## Carboxylesterase 1D (Ces1d), Mus musculus [Q8VCT4]

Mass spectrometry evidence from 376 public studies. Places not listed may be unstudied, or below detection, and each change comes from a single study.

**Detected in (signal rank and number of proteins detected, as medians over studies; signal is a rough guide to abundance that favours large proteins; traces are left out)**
- reprogrammed hepatocytes  #4 of 3800 (1 study)
- gonadal adipose tissue  #9 of 6400 (1 study)
- type II pneumocytes  #6 of 1600 (1 study)
- subcutaneous adipose tissue  #24 of 6200 (2 studies, 23 to 25)
- visceral adipose tissue  #33 of 6300 (2 studies)
- epididymal white adipose tissue  #30 of 4800 (5 studies, 15 to 93)
- seminal vesicle  #13 of 560 (1 study)
- subcutaneous white adipose tissue  #43 of 6100 (3 studies, 13 to 58)
- gonadal white adipose tissue  #19 of 1000 (1 study)
- adipose tissue  #50 of 6500 (1 study)
- trachea  #24 of 1300 (1 study)
- lung  #63 of 5400 (20 studies, middle half 44 to 110)
- alveolar type 2 cells  #56 of 3700 (1 study)
- lacrimal gland  #35 of 1500 (1 study)
- brown adipose tissue  #73 of 4300 (11 studies, middle half 54 to 100)
- liver  #84 of 4400 (98 studies, middle half 56 to 110)
- gonadal white adipocytes  #120 of 7600 (1 study)
- hepatocytes  #86 of 3900 (5 studies, 44 to 430)
- kidney tubules  #140 of 6100 (2 studies)
- lung neutrophils  #110 of 3800 (1 study)
- tendon  #120 of 3600 (1 study)
- cecum  #150 of 4200 (1 study)
- primary hepatocytes  #190 of 4900 (2 studies, 87 to 280)
- cornea  #98 of 1000 (2 studies, 95 to 100)
- submandibular gland  #200 of 3900 (1 study)
- sperm  #220 of 4200 (3 studies, 170 to 240)
- cornea (Mus musculus with Homo sapiens)  #100 of 830 (1 study)
- right atrium  #280 of 5500 (2 studies, 230 to 320)
- kidney  #270 of 4800 (26 studies, middle half 200 to 360)
- sublingual gland  #250 of 3900 (1 study)
- mammary xenograft tumor (Homo sapiens with Mus musculus)  #380 of 8100 (1 study)
- left atrium  #310 of 5300 (2 studies, 290 to 340)
- proximal colon  #340 of 5900 (1 study)
- large intestine  #380 of 7300 (1 study)
- lung tumor  #350 of 5500 (1 study)
- bronchoalveolar lavage fluid  #160 of 1100 (3 studies, 67 to 310)
- liver sinusoidal endothelial cells  #440 of 6500 (1 study)
- stomach  #480 of 7700 (3 studies, 370 to 2100)
- rectus femoris muscle  #280 of 2700 (1 study)
- heart infarct border zone  #330 of 2900 (1 study)
- pancreas  #510 of 7000 (3 studies, 240 to 530)
- 3T3-L1 adipocytes  #300 of 2200 (1 study)
- muscle  #400 of 3500 (3 studies, 190 to 470)
- aorta  #360 of 2800 (6 studies, 100 to 860)
- right ventricle  #490 of 4800 (4 studies, 350 to 590)
- triceps brachii muscle  #320 of 2000 (1 study)
- quadriceps muscle  #410 of 3100 (3 studies, 380 to 640)
- thoracic aorta  #480 of 4400 (2 studies, 130 to 840)
- left ventricle  #500 of 4600 (7 studies, 150 to 760)
- small intestine  #580 of 5200 (3 studies, 51 to 1400)
- colon epithelial cells  #610 of 5800 (4 studies, 290 to 1300)
- kidney cortex  #330 of 1700 (2 studies, 240 to 430)
- skeletal muscle  #480 of 3200 (14 studies, middle half 280 to 830)
- heart  #520 of 3700 (32 studies, middle half 380 to 620)
- testis  #570 of 4400 (8 studies, middle half 240 to 930)
- saliva  #450 of 2700 (1 study)
- heart left ventricle  #450 of 2200 (7 studies, 400 to 890)
- pulmonary artery smooth muscle cells  #470 of 2200 (1 study)
- abscess interface (Mus musculus with Staphylococcus aureus)  #470 of 2200 (1 study)
- ear dermis  #460 of 2000 (1 study)
- aortic arch  #430 of 1700 (3 studies, 270 to 480)
- back skin dermis  #460 of 1900 (1 study)
- tear fluid  #390 of 1300 (2 studies, 130 to 660)
- Hoxb8-derived neutrophils  #680 of 3900 (1 study)
- circle of Willis  #700 of 4000 (1 study)
- colon epithelium (Mus musculus with Citrobacter rodentium)  #880 of 6300 (1 study)
- cardiomyocytes  #470 of 1800 (3 studies, 360 to 520)
- intestinal epithelial cells  #950 of 7300 (1 study)
- muscle-tendon junction  #660 of 3400 (1 study)
- glomerulus  #740 of 4200 (3 studies, 280 to 1200)
- distal colon  #900 of 6000 (1 study)
- prostate  #680 of 3100 (2 studies, 540 to 810)
- synovial fluid  #540 of 2000 (1 study)
- intestine  #980 of 6000 (4 studies, 150 to 1600)
- kidney (Mus musculus with Mouse kidney parvovirus)  #580 of 2100 (1 study)
- ileum  #790 of 3800 (2 studies, 480 to 1100)
- colon  #750 of 3400 (11 studies, middle half 460 to 860)
- tibialis anterior muscle  #580 of 2000 (3 studies, 400 to 920)
- alveolar macrophages  #880 of 4000 (1 study)
- neuroblastoma tumor  #1300 of 8200 (2 studies, 190 to 2400)
- gastrocnemius muscle  #780 of 3100 (6 studies, 440 to 1200)
- spleen  #1300 of 8200 (6 studies, 750 to 4300)
- thymus  #1300 of 7900 (2 studies, 460 to 2200)
- diaphragm  #1200 of 6100 (1 study)
- kidney abscess (Mus musculus with Staphylococcus aureus)  #720 of 2100 (1 study)
- jejunum  #1200 of 5400 (3 studies, 690 to 5700)
- soleus muscle  #1200 of 4500 (6 studies, 550 to 2100)
- sciatic nerve  #1400 of 6700 (4 studies, 1200 to 1800)
- liver-recruited macrophages  #1200 of 4600 (1 study)
- ileum (Mus musculus with Schistosoma mansoni)  #680 of 1100 (1 study)
- intestinal organoids  #1400 of 4400 (2 studies)
- glomeruli  #2200 of 9700 (1 study)
- skeletal muscle fibers  #1000 of 1800 (1 study)
- cecal contents (microbial community with Mus musculus)  #1000 of 1800 (1 study)
- kidney glomerulus  #2600 of 8800 (1 study)
- pancreatic islets  #2400 of 7000 (2 studies, 930 to 3800)
- superior mesenteric artery  #1400 of 2400 (1 study)
- Hoxb8 progenitor cells  #2000 of 4800 (1 study)
- hypothalamus  #2400 of 6600 (2 studies, 1300 to 3600)
- forebrain  #2700 of 7600 (1 study)
- astrocytes  #2500 of 6200 (1 study)
- blood myeloid cells  #2500 of 6000 (1 study)
- skin  #1800 of 2700 (3 studies, 420 to 1800)
- mesangial cells  #2100 of 3500 (1 study)
- brain endothelial cells  #2500 of 5100 (2 studies, 1400 to 3700)
- liver endothelial cells  #2300 of 4100 (1 study)
- colon (Mus musculus with Citrobacter rodentium)  #2500 of 4700 (1 study)
- lineage-negative bone marrow cells  #2300 of 4000 (1 study)
- gastric epithelial cells  #2500 of 4400 (1 study)
- fetal liver HSPCs  #2400 of 3800 (1 study)
- intestinal crypts  #2500 of 4100 (1 study)
- pancreatic epithelial cells  #3000 of 5400 (1 study)
- back skin  #2500 of 3600 (1 study)
- paw skin  #3500 of 6900 (2 studies, 3000 to 4000)
- ovary  #4000 of 6900 (2 studies, 2600 to 5300)

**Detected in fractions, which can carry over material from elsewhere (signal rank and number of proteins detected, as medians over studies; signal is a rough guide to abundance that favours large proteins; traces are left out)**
- lung, extracellular vesicles  #7 of 2600 (1 study)
- adipocytes, extracellular vesicles  #9 of 1800 (1 study)
- primary hepatocytes, culture medium  #23 of 2900 (1 study)
- bronchoalveolar lavage fluid, extracellular vesicles  #9 of 330 (1 study)
- liver, cytoplasm  #52 of 6600 (1 study)
- primary hepatocytes, insoluble fraction  #45 of 2200 (1 study)
- liver, membranes  #71 of 3500 (1 study)
- liver, post-nuclear supernatant  #79 of 3800 (1 study)
- reprogrammed hepatocytes, culture medium  #61 of 1700 (1 study)
- lung, soluble fraction  #65 of 1900 (1 study)
- liver, nucleus  #100 of 2800 (1 study)
- lung, integral membranes  #91 of 2200 (1 study)
- lung, insoluble fraction  #93 of 2000 (1 study)
- gonadal white adipocytes, culture medium  #180 of 6900 (1 study)
- liver, mitochondria  #98 of 1800 (8 studies, middle half 32 to 130)
- kidney, integral membranes  #110 of 1700 (1 study)
- brown adipose tissue, mitochondria  #120 of 1100 (6 studies, 43 to 240)
- skeletal muscle, integral membranes  #130 of 1100 (1 study)
- gastrocnemius muscle, soluble fraction  #270 of 4300 (1 study)
- lung, nuclear extract  #360 of 7400 (1 study)
- heart, integral membranes  #160 of 1100 (1 study)
- liver, nuclear extract  #470 of 6500 (1 study)
- kidney tubular epithelial cells, mitochondria  #220 of 1400 (1 study)
- heart, membranes  #400 of 3800 (2 studies, 380 to 410)
- intestinal organoids, mitochondria  #340 of 2700 (1 study)
- heart, mitochondria  #350 of 2000 (3 studies, 210 to 740)
- mesothelial cells, membranes  #660 of 6000 (1 study)
- hepatocytes, culture medium  #330 of 1400 (1 study)
- urinary bladder, integral membranes  #410 of 1800 (1 study)
- kidney, nuclear extract  #840 of 7200 (1 study)
- liver, extracellular matrix  #530 of 2800 (1 study)
- kidney, mitochondria  #440 of 1600 (1 study)
- heart left ventricle, soluble fraction  #710 of 3800 (1 study)
- skeletal muscle, soluble fraction  #910 of 3100 (1 study)

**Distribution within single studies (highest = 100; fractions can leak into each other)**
- liver 100, lung 65, kidney 41, skeletal muscle 36, down to spleen 20
- liver 100, kidney 27, brain 6
- lung 100, kidney 79
- tendon 100, muscle-tendon junction 10, skeletal muscle 4
- liver 100, kidney 43, brain 10
- gonadal adipose tissue 100, subcutaneous white adipose tissue 81, liver 27, lung 25, down to brain 1
- sciatic nerve 100, paw skin 23, dorsal root ganglion 6

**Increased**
- angiotensin II infusion vs saline [aorta segments of adult male Ldlr-/- mice]: 2× (n=48)
- Emc3 knockout vs floxed control [brown adipose tissue of mice]: 1.7× (n=3)
- c-Rel knockout vs wild type, untreated [conditioned medium (secretome) of cultured c-Rel knockout mouse hepatocytes vs conditioned medium (secretome) of cultured wild-type mouse hepatocytes]: 1.7× (n=4)
- day 4 neutrophils vs day 0 progenitors, control cells [neutrophils differentiated from mouse Hoxb8 cells for 4 days vs mouse Hoxb8 cell-derived progenitors, before differentiation]: 4.3× (n=3)
- differentiated enterocyte-like state (Wnt inhibition with IWP-2) vs crypt-like state (Wnt stimulation with CHIR99021) [mini-gut organoids grown from mouse Lgr5+ intestinal stem cells in Matrigel]: 130× (n=3)
- differentiated (Wnt inhibition, IWP-2) vs crypt-like (Wnt stimulation, CHIR99021) [mini-gut organoids grown in Matrigel from mouse Lgr5+ intestinal stem cells]: 130× (n=3)
- 4 weeks vs 1 week of age [kidney of C57BL/6J mice]: 15× (n=10)
- NPLC0393 vs no NPLC0393, both with CCl4 [liver of male C57BL/6 mice]: 1.9× (n=3)
- 4 weeks vs 1 week of age [liver of C57BL/6J mice]: 1.8× (n=10)
- lanifibranor (30 mg/kg, 21 days) vs vehicle [liver of female Lal-/- (lysosomal acid lipase-deficient) mice]: 1.9× (n=4)
- 14-week-old vs 4-week-old females [sciatic nerve of C57BL/6J mice]: 2.8× (n=3)
- cligosiban vs vehicle gel, both with imiquimod [back skin of adult mice]: 1.5× (n=6)
- dietary restriction vs ad libitum feeding [small intestinal crypts of young mice]: 1.7× (n=4)
- 4 weeks vs 1 week of age [spleen of C57BL/6J mice]: 2.4× (n=10)
- Mov10l1 conditional knockout vs littermate control [testes of adult mice]: 1.8× (n=5)

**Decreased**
- Lactobacillus reuteri lysate vs untreated, day 8 of differentiation [3T3-L1 adipocytes differentiated in culture]: 4× (n=4)
- obese vs lean mice, ultracentrifugation-isolated AdEVs [adipocyte-derived extracellular vesicles from epididymal white adipose tissue of male C57BL/6J mice, isolated by ultracentrifugation]: 3.3× (n=4)
- obese vs lean mice, SEC-isolated AdEVs [adipocyte-derived extracellular vesicles from epididymal white adipose tissue of male C57BL/6J mice, isolated by size-exclusion chromatography]: 6× (n=4)
- high-fat diet vs regular chow diet, 3 months [aorta of Ldlr-deficient mice]: 1.9× (n=4)
- activated vs naive [primary B cells from mouse lymph nodes]: quantified only in Naive (n=3)
- LPS and IL-4 (24 h) vs naive [CD19+ B cells sorted from lymph nodes of adult C57BL/6 mice]: 8.5× (n=3)
- anti-CD40 (40 h) vs naive [B cells purified from lymph nodes of adult C57BL/6 mice]: 3.8× (n=3)
- anti-CD40 + IL-4 (40 h) vs naive [B cells purified from lymph nodes of adult C57BL/6 mice]: 15× (n=3)
- anti-IgM (40 h) vs naive [B cells purified from lymph nodes of adult C57BL/6 mice]: quantified only in naive (n=3)
- anti-IgM + anti-CD40 + IL-4 (40 h) vs naive [B cells purified from lymph nodes of adult C57BL/6 mice]: quantified only in naive (n=3)
- anti-IgM + IL-4 (40 h) vs naive [B cells purified from lymph nodes of adult C57BL/6 mice]: quantified only in naive (n=3)
- LPS (48 h) vs unchallenged, wild type mice [bronchoalveolar lavage fluid of mice]: 8.6×
- LPS (48 h) vs unchallenged, mannose receptor knockout mice [bronchoalveolar lavage fluid of mice]: 8.1×
- cold (6 °C) for 24 h vs thermoneutrality (30 °C) [crude mitochondrial fraction from brown adipose tissue of adult mice]: 1.6× (n=3)
- cold (6 °C) for 3 days vs thermoneutrality (30 °C) [crude mitochondrial fraction from brown adipose tissue of adult mice]: 1.7× (n=3)
- neonatal vs normal-hearing adult [cochleae of male BALB/c mice vs cochleae of adult male BALB/c mice]: quantified only in Normal adult (n=3)
- epithelial Dhps deletion vs floxed control, both infected with Citrobacter rodentium [isolated colonic epithelial cells of mice]: 7.8× (n=3)
- wild-type C. rodentium-attached cells (6 dpi) vs uninfected [EpCAM+ colonic epithelial cells sorted from distal colon of C57BL/6 mice]: 2× (n=3)
- CRM12 C. rodentium-attached cells (6 dpi) vs uninfected [EpCAM+ colonic epithelial cells sorted from distal colon of C57BL/6 mice]: 1.7× (n=3)
- Hpb infection (day 14) vs naive, in control mice [duodenum of adult MCPT5WT x ST2f/f littermate control mice]: 2× (n=4)
- Hpb infection (day 14) vs naive, in mast cell ST2 cKO mice [duodenum of adult MCPT5Cre x ST2f/f mast cell ST2 conditional knockout mice]: 2.2× (n=4)
- 8 weeks high-fat diet vs 8 weeks regular chow [epididymal visceral white adipose tissue of mice]: 4.6× (n=5)
- 4 weeks high-fat diet then 4 weeks chow vs 8 weeks regular chow [epididymal visceral white adipose tissue of mice]: 5.7× (n=5)
- muscle-specific Taz knockout vs wild type, both on high-fat control diet [gastrocnemius muscle of adult male mice]: 1.8× (n=5)
- COX10 knockout vs wild type [gastrocnemius muscle of adult male mice]: 2× (n=3)
- Bud23 knockout (Mck-Cre) vs Cre-negative littermate control [hearts of 26-day-old Bud23 fl/fl mice]: 21× (n=3)
- heterozygous Chchd10 mutant knock-in vs wild type [heart tissue of mice]: 2.2× (n=4)
- Ant1 knockout vs wild type [hearts of C57BL/6J mice]: 3.9× (n=3)
- Rbm20 P635L knock-in vs wild type [NP-40 soluble fraction of left ventricles of 14-17 week old mice]: 1.6× (n=6)
- Rbm20 R636Q knock-in vs wild type [NP-40 soluble fraction of left ventricles of 14-17 week old mice]: 1.9× (n=6)
- wild-type Citrobacter rodentium infection vs uninfected [intestinal epithelial cells isolated from the colon of mice]: 1.9× (n=2)
- unilateral ureteral obstruction vs sham operation [kidney of adult mice]: 4× (n=5)
- AML1-ETO-driven vs MLL-AF9-driven leukemia [leukemia stem cell-enriched GFP+Kit+ bone marrow cells from mice transplanted with LSK cells transduced with an oncogene]: 5.7× (n=4)
- DEN-induced tumor vs saline-treated liver [mitochondria isolated from liver of adult C3H/HeJ mice]: 1.8× (n=8)
- Apc/Smad4 intestinal cancer cachexia vs wild-type littermates, females [liver of C57BL/6N-background mice]: 1.5× (n=2)
- Apc/Smad4 intestinal cancer cachexia vs wild-type littermates, males [liver of C57BL/6N-background mice]: 1.5× (n=2)
- SEKI melanoma xenograft cachexia vs tumour-free controls, females [liver of BALB/c nude mice]: 2.5× (n=2)
- SEKI melanoma xenograft cachexia vs tumour-free controls, males [liver of BALB/c nude mice]: 2× (n=2)
- CCl4 vs olive oil control [liver of male C57BL/6 mice]: 1.6× (n=3)
- MYC-driven hepatocellular carcinoma (MYC on) vs normal liver (MYC off) [liver of LAP-tTA/tetO-MYC mice]: 9.8× (n=9)
- HPRT1 DsiRNA lipid nanoparticles vs no lipid nanoparticles, wild type [liver of mice]: 2× (n=3)
- HPRT1 DsiRNA lipid nanoparticles vs no lipid nanoparticles, LDLR knockout [liver of mice]: 1.7× (n=3)
- hepatocyte Tsc1 knockout vs wild type [livers of adult female mice after 24 h fasting]: 1.9× (n=4)
- hepatocyte Tsc1 knockout with RagA GTP vs wild type [livers of adult female mice after 24 h fasting]: 2.8× (n=4)
- liver-specific Lonp1 knockout vs wild type [liver of mice]: 4.5× (n=3)
- cold (5 °C) vs thermoneutral (30 °C), 3 weeks [liver of male C57BL/6J mice]: 2× (n=8)
- C26 tumour-bearing cachexia vs PBS control, both vehicle-treated [liver of adult male CD2F1 mice]: 2.1× (n=4)
- long-acting glucagon analogue vs vehicle, chow diet [liver of mice]: 2.5× (n=4)
- long-acting glucagon analogue vs vehicle, wild type on high-fat diet [liver of mice]: 2.2× (n=4)
- bleomycin vs saline, in Vcan heterozygous mice [lung tissue of mice]: 1.9× (n=3)
- bleomycin (21 days) vs PBS, in wild type [lung of adult C57BL/6J mice]: 1.6× (n=3)
- voluntary wheel running vs sedentary, female mice at ZT16 [quadriceps muscle of young mice]: 1.5× (n=3)
- imiquimod with vehicle gel vs vehicle gel only [back skin of adult mice]: 1.6× (n=6)
- high-fat diet vs control diet [visceral white adipose tissue of adult male C57BL/6 mice]: 3.6× (n=6)
- high-fat diet in low responders vs control diet [visceral white adipose tissue of adult male C57BL/6 mice]: 2.1× (n=6)

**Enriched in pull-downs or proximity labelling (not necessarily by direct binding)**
- B2 SINE 5' fragment RNA pull-down vs biotin-only pull-down [sciatic nerve axoplasm of mice, pulled down with biotinylated RNA]: 2.9× (n=3)
- B2 SINE 3' fragment RNA pull-down vs biotin-only pull-down [sciatic nerve axoplasm of mice, pulled down with biotinylated RNA]: 2.8× (n=3)

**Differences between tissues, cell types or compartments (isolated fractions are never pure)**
- cTECs vs mTECs [Mus musculus]: 2.3× lower (n=3)
- distal vs proximal colon epithelium [Mus musculus]: 2.4× lower (n=4)
- kidney vs brain [Mus musculus]: 4.7× higher (n=2)
- kidney vs brain [Mus musculus]: 4.1× higher (n=2)
- kidney vs liver, ZT4 [Mus musculus nuclear extract]: 2× lower (n=3)
- kidney vs liver, ZT7 [Mus musculus nuclear extract]: 2× lower (n=3)
- kidney vs liver, ZT10 [Mus musculus nuclear extract]: 2.1× lower (n=3)
- liver vs kidney [Mus musculus]: 2.2× higher (n=4)
- liver vs brain [Mus musculus]: 17× higher (n=2)
- pericentric heterochromatin vs whole nuclei, liver [Mus musculus liver]: 550× lower (n=3)
- liver vs brain [Mus musculus]: 9.7× higher (n=2)
- lung vs liver [Mus musculus membranes]: 3.6× lower (n=3)
- lung vs liver, ZT7 [Mus musculus nuclear extract]: 3.7× higher (n=3)
- epithelial cell-enriched fraction vs whole jejunum tissue [Mus musculus]: 1.6× lower (n=9)
- tendon vs central muscle [soleus muscle of mice, dissected into parts]: 21× higher (n=4)
- tendon vs muscle-tendon junction [soleus muscle of mice, dissected into parts]: 8.3× higher (n=4)